## Daphnia magna APZ42_024107 Dynein light intermediate chain [A0A164UGS4]

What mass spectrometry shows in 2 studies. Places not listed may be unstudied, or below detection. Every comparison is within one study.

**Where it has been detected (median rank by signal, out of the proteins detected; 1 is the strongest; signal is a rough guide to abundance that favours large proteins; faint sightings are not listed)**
* whole body  #1800 of 4400 (1 study)
* whole organism  #1500 of 2300 (1 study)
* gut  #2400 of 5000 (1 study)